## Cupriavidus metallidurans ttg2D – ABC-type transporter, auxilary periplasmic component involved in toluene tolerance

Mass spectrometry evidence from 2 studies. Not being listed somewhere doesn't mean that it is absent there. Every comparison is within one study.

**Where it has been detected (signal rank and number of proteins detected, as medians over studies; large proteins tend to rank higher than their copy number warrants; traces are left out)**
• cultured cells: no. 470 of 1900 (2 studies, 230 to 720)

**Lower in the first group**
• Cupriavidus metallidurans CH34 cells in mineral water | copper ions (3 days) vs untreated | 2.7× (n=3)
• Cupriavidus metallidurans CH34 cells in mineral water | copper ions (4 days) vs untreated | 2.6× (n=3)